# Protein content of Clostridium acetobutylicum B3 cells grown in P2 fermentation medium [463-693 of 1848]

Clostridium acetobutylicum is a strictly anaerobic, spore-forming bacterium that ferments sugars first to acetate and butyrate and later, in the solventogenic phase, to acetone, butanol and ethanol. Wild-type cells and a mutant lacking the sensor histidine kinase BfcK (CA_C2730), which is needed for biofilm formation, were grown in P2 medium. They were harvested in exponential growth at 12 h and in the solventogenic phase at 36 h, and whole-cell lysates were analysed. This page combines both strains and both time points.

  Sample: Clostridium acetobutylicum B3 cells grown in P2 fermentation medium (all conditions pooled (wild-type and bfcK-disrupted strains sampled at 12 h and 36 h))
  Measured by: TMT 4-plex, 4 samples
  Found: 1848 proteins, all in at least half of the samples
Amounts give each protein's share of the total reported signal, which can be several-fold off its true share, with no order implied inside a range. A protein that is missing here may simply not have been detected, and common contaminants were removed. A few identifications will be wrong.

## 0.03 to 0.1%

| gene name | description |
| --- | --- |
| abrB | Regulators of stationary/sporulation gene expression, abrB B.subtilis ortholog |
| accB | Biotin carboxyl carrier protein of acetyl-CoA carboxylase |
| addA | ATP-dependent helicase/nuclease subunit A |
| addB | ATP-dependent helicase/deoxyribonuclease subunit B |
| alsS | Acetolactate synthase |
| apt | Adenine phosphoribosyltransferase |
| arbA | 2-dehydropantoate 2-reductase |
| argB | Acetylglutamate kinase |
| aro | Shikimate dehydrogenase (NADP(+)) |
| asnB | N-terminal domain of asparagine synthase |
| asnS | Asparagine--tRNA ligase |
| carA | Carbamoyl phosphate synthase small chain |
| CA_C0018 | Putative NADPH-quinone reductase, YabF family |
| CA_C0104 | Adenylylsulfate reductase, subunit A |
| CA_C0140 | Predicted permease |
| CA_C0141 | Membrane permease, predicted cation efflux pumps |
| CA_C0151 | Predicted SAM dependent methyltransferase |
| CA_C0167 | Possible sigma factor, diverged member of sigF/sigE/sigG family |
| CA_C0207 | Uncharacterized protein |
| CA_C0214 | Endoglucanase, aminopeptidase M42 family |
| CA_C0216 | Endoglucanase, aminopeptidase M42 family |
| CA_C0221 | Aspartate aminotransferase |
| CA_C0223 | Predicted N6-adenine-specific DNA methylase |
| CA_C0233 | PTS system, IIA component |
| CA_C0270 | N-acetyltransferase domain-containing protein |
| CA_C0293 | MccF-like protein |
| CA_C0321 | Response regulator (CheY-like domain, HTH domain) |
| CA_C0327 | Bacterioferritin comigratory protein (AHPC/TSA family) |
| CA_C0381 | Methyl-accepting chemotaxis protein |
| CA_C0443 | Methyl-accepting chemotaxis protein |
| CA_C0488 | Uncharacterized protein |
| CA_C0491 | Uncharacterized probably secreted protein, homolog of YDCC B.subtilis |
| CA_C0511 | Nucleotide-binding protein CA_C0511 |
| CA_C0567 | Putative methyltransferase |
| CA_C0570 | PTS enzyme II, ABC component |
| CA_C0580 | UPF0229 protein CA_C0580 |
| CA_C0585 | Stage 0 sporulation protein A homolog |
| CA_C0603 | DNA helicase |
| CA_C0627 | Transcriptional regulator, MarR/EmrR family |
| CA_C0653 | Response regulator (CheY-like receiver domain and HTH DNA binding domain) |
| CA_C0718 | Ortholog ycnD B.subtilis, nitroreductase |
| CA_C0741 | Methyl-accepting chemotaxis protein |
| CA_C0747 | Secreted protein containing uncharacterized conserved protein of ErfK family |
| CA_C0787 | Uncharacterized conserved protein, repeats |
| CA_C0815 | Methyl-accepting chemotaxis protein |
| CA_C0816 | Lipase-esterase related protein |
| CA_C0859 | Putative anti-SigV factor |
| CA_C0893 | Prephenate dehydrogenase |
| CA_C0953 | Uncharacterized protein |
| CA_C0957 | Xre family DNA-binding domain and TPR-repeat-containing protein |
| CA_C0962 | UDP-N-acetylmuramyl tripeptide synthetase |
| CA_C0987 | RNase_H_2 domain-containing protein |
| CA_C1001 | Aminotransferase |
| CA_C1015 | Pseudouridine synthase |
| CA_C1018 | Predicted membrane protein |
| CA_C1034 | Uncharacterized protein |
| CA_C1043 | Xre family DNA-binding domain and TPR-repeat containing protein |
| CA_C1085 | Alpha-glucosidase |
| CA_C1160 | Uncharacterized protein |
| CA_C1171 | Uncharacterized protein |
| CA_C1172 | Predicted integrase of XerC/XerD family, diverged |
| CA_C1254 | Fe-S oxidoreductase |
| CA_C1289 | Uncharacterized conserved protein, YqeY B.subtilis ortholog |
| CA_C1297 | N-terminal of elongation factor Ts |
| CA_C1298 | Uncharacterized protein, related to B.subtilis spore coat protein COTS |
| CA_C1400 | ABC transporter, periplasmic binding component |
| CA_C1403 | Zn-dependent hydrolase, glyoxylase II family |
| CA_C1541 | Uncharacterized protein |
| CA_C1579 | Methyl-accepting chemotaxis-like protein (Chemotaxis sensory transducer) |
| CA_C1625 | Phosphoserine phosphatase family protein |
| CA_C1635 | Predicted nucleic acid binding protein, containing 2 S1 domains, YITL B.subtilis ortholog |
| CA_C1651 | Predicted GTPase with uncharacterized domain, ortholog of T.maritima (4980952) |
| CA_C1682 | Ferric uptake regulation protein |
| CA_C1727 | Protein serine/threonine phosphatases, PP2C family (YLOO B.subtilis ortholog) |
| CA_C1739 | Uncharacterized conserved protein (Coiled-coil) |
| CA_C1760 | Signal peptidase I |
| CA_C1775 | Predicted membrane protein |
| CA_C1778 | Amidase from nicotinamidase family |
| CA_C1804 | Exopolyphosphatase family protein |
| CA_C1829 | Predicted inactivated Zn-dependent peptidase, PMBA ortholog |
| CA_C1868 | Uncharacterized secreted protein, homolog YXKC Bacillus subtilis |
| CA_C1874 | Uncharacterized protein |
| CA_C2003 | Predicted permease |
| CA_C2017 | Acyl carrier protein homolog |
| CA_C2085 | Uncharacterized protein from alkaline shock protein family, YQHY B.subtilis ortholog |
| CA_C2121 | Pyridoxal phosphate homeostasis protein |
| CA_C2226 | Enzyme of ILVE/PABC family (Branched-chain amino acid aminotransferase/4-amino-4-deoxychorismate lyase) |
| CA_C2240 | Protein shares with cyclomaltodextrin glucanotransferase C-terminal domain |
| CA_C2261 | HD-hydrolase domain containing protein, YHAM B.subtilis ortholog |
| CA_C2310 | Methenyl tetrahydrofolate cyclohydrolase (Serine cycle enzyme) |
| CA_C2336 | TPR repeats containing protein |
| CA_C2358 | rRNA methylase, YSGA B.subtilis ortholog |
| CA_C2380 | Aminotransferase |
| CA_C2387 | TSCPD domain-containing protein |
| CA_C2412 | Restriction endonuclease type IV Mrr domain-containing protein |
| CA_C2460 | Uncharacterized protein |
| CA_C2482 | Carbonic anhydrase |
| CA_C2520 | Multimeric flavodoxin (WrbA) domain containing protein |
| CA_C2542 | FAD/FMN-containing dehydrogenase |
| CA_C2615 | Uncharacterized conserved protein, CotF B.subtilis family |
| CA_C2643 | Uncharacterized protein |
| CA_C2666 | Uncharacterized protein |
| CA_C2674 | ATP-dependent DNA helicase |
| CA_C2684 | Sugar kinase, ribokinase family |
| CA_C2788 | Xaa-Pro aminopeptidase family enzyme |
| CA_C2795 | MoaA/NirJ family Fe-S oxidoreductase |
| CA_C2799 | Uncharacterized conserved protein, similar to lppY/lpqO of M.tuberculosis |
| CA_C2808 | Beta-lactamase class C domain (PBPX family) containing protein |
| CA_C2843 | Protein containing aminopeptidase domain (Iap family) |
| CA_C2850 | Proline/glycine betaine ABC-type transport system, ATPase component |
| CA_C2860 | Peptidase_M23 domain-containing protein |
| CA_C2880 | Ribose 5-phosphate isomerase, RpiB |
| CA_C2882 | Threonylcarbamoyl-AMP synthase |
| CA_C2896 | Uncharacterized protein, YPEB B.subtilis ortholog |
| CA_C2906 | Spore coat protein cotS related |
| CA_C2948 | ATPase components of ABC transporter with duplicated ATPase domains (Second domain is inactivated) |
| CA_C2982 | Iron-sulfur cluster carrier protein |
| CA_C2989 | PHP superfamily hydrolase, YABD ortholog |
| CA_C3002 | Uncharacterized consrved protein, YHJR B.subtilis family |
| CA_C3017 | Predicted xylanase/chitin deacetylase |
| CA_C3034 | MutS-like mismatch repair protein, ATPases |
| CA_C3063 | Transcriptional regulator, LytR family |
| CA_C3078 | Uncharacterized secreted protein, YBBR Bacillus subtilis homolog |
| CA_C3082 | Thioredoxin reductase |
| CA_C3083 | Thioredoxin |
| CA_C3185 | Membrane-associated protein containing a homolog of PilT-like ATPase N-terminal domain, YACL B.subtilis ortholog |
| CA_C3212 | Fusion of Uroporphyrinogen-III methylase related protein and MAZG family protein, YABN B.subtilis ortholog |
| CA_C3220 | Response regulator (CheY-like receiver domain and HTH-type DNA-binding domain) |
| CA_C3247 | Predicted transcriptional regulator, lacI/xre family |
| CA_C3273 | Possible surface protein, responsible for cell interaction contains cell adhesion domain and ChW-repeats |
| CA_C3321 | UPF0311 protein CA_C3321 |
| CA_C3339 | ATPase component of ABC transporter (Two ATPase domains) |
| CA_C3342 | Dehydrogenase related to 3-hydroxyisobutyrate dehydrogenase, YKWC B.subtilis ortholog |
| CA_C3357 | Uncharacterized protein |
| CA_C3378 | Aldo/keto reductase family enzyme |
| CA_C3394 | Uncharacterized conserved protein, YGIN family |
| CA_C3419 | S-adenosylmethionine-dependent methyltransferase |
| CA_C3555 | Nitroreductase family protein |
| CA_C3560 | ABC-type transporter, ATPase component |
| CA_C3581 | HAD superfamily hydrolase |
| CA_C3591 | Acyl-ACP thioesterase |
| CA_C3602 | HD superfamily hydrolase |
| CA_C3620 | Amino acid (Probably glutamine) ABC transporter, periplasmic binding protein component |
| CA_C3635 | Oligopeptide ABC transporter, ATPase component |
| CA_C3636 | Oligopeptide ABC transporter, ATPase component |
| CA_C3641 | Oligopeptide ABC transporter, ATPase component |
| CA_C3648 | Acetyltransferase (With duplicated domains), possibly RIMI-like protein |
| CA_C3704 | LXG domain-containing protein |
| CA_C3710 | Uncharacterized protein CA_C3710 |
| CA_P0045 | Glycosyl transferase |
| CA_P0083 | SAM-dependent methyltransferase |
| CA_P0126 | Uncharacterized protein (NN.term domain homologous to B.subtilis (Gi 833839)) |
| CA_P0135 | Oxidoreductase |
| CA_P0136 | AstB/chuR/nirj-related protein |
| cbiL | Cobalt-precorrin-2 C(20)-methyltransferase |
| cheB | Protein-glutamate methylesterase/protein-glutamine glutaminase |
| cheW | Chemotaxis protein CheW |
| clpA | ATP-dependent Clp proteinase |
| coaE | Dephospho-CoA kinase |
| cobT | Nicotinate-nucleotide--dimethylbenzimidazole phosphoribosyltransferase |
| cotF | Related to spore coat protein F |
| dacB | D-alanyl-D-alanine carboxypeptidase |
| deoD | Purine nucleoside phosphorylase |
| dnaC | Replicative DNA helicase |
| eno | Enolase |
| fabD | Malonyl CoA-acyl carrier protein transacylase |
| fda | Fructose-bisphosphate aldolase class 1 |
| fliY | Flagellar switch protein FliY, contains CheC-like domain |
| folE | GTP cyclohydrolase 1 |
| fruB | Tagatose-6-phosphate kinase |
| galE | UDP-glucose 4-epimerase |
| glnQ | Glutamine ABC transporter (ATP-binding protein) |
| hag | Flagellin |
| hemD | Uroporphyrinogen III syntase |
| hemL | Glutamate-1-semialdehyde 2,1-aminomutase |
| hisG | ATP phosphoribosyltransferase |
| hisH | Imidazole glycerol phosphate synthase subunit HisH |
| kdgA | 2-keto-3-deoxy-6-phosphogluconate aldolase, eda/kdgA |
| lepA | Elongation factor 4 |
| leuD | 3-isopropylmalate dehydratase small subunit |
| ligA2 | DNA ligase 2 |
| map | Methionine aminopeptidase |
| metAA | Homoserine O-acetyltransferase |
| mreC | Cell shape-determining protein MreC |
| mreV | Cell shape-determining protein MreB |
| murF | UDP-N-acetylmuramoyl-tripeptide--D-alanyl-D-alanine ligase |
| murG | UDP-N-acetylglucosamine--N-acetylmuramyl-(pentapeptide) pyrophosphoryl-undecaprenol N-acetylglucosamine transferase |
| mutS | DNA mismatch repair protein MutS |
| nagA | N-acetylglucosamine-6-phosphate deacetylase (Gene nagA) |
| nifH | Nitrogenase iron protein |
| nifS | NifS family enzyme (Cysteine desulfurase/cysteine sulfinate desulfinase) |
| nnrE | Multifunctional fusion protein |
| nrgB | Nitrogen regulatory protein PII, gene nrgB |
| oppD | Oligopeptide ABC transporter, ATPase component |
| pabA | Para-aminobenzoate synthase component II |
| panC | Pantothenate synthetase |
| pfs | 5-methylthioadenosine/S-adenosylhomocysteine nucleosidase |
| plsX | Phosphate acyltransferase |
| prfB | Peptide chain release factor 2 |
| purE | N5-carboxyaminoimidazole ribonucleotide mutase |
| purF | Amidophosphoribosyltransferase |
| pyrB | Aspartate carbamoyltransferase catalytic subunit |
| queA | S-adenosylmethionine:tRNA ribosyltransferase-isomerase |
| rbr2 | Rubrerythrin-2 |
| regA | HTH-type transcriptional regulator RegA |
| ribA | Riboflavin biosynthesis protein RibBA |
| rnc | Ribonuclease 3 |
| rnz | Ribonuclease Z |
| rplD | Large ribosomal subunit protein uL4 |
| rplF | Large ribosomal subunit protein uL6 |
| rplJ | Large ribosomal subunit protein uL10 |
| rplK | Large ribosomal subunit protein uL11 |
| rplO | Large ribosomal subunit protein uL15 |
| rplR | Large ribosomal subunit protein uL18 |
| rplT | Large ribosomal subunit protein bL20 |
| rpsE | Small ribosomal subunit protein uS5 |
| rpsI | Small ribosomal subunit protein uS9 |
| rpsK | Small ribosomal subunit protein uS11 |
| rpsL | Small ribosomal subunit protein uS12 |
| rpsS | Small ribosomal subunit protein uS19 |
| rsmG | Ribosomal RNA small subunit methyltransferase G |
| secF | Protein-export membrane protein SecF |
| serB | Phosphoserine phosphatase related protein |
| sigA | RNA polymerase sigma factor SigA |
| sms | DNA repair protein RadA |
| soj | Chromosome partitioning MinD-family ATPase, SOJ |
| solR | Sol locus transcriptional repressor |
| ssb | Single-strand DNA-binding protein, ssb |
| thiC | Phosphomethylpyrimidine synthase |
| thiH | Thiamine biosynthesis enzyme ThiH |
| uvrB | UvrABC system protein B |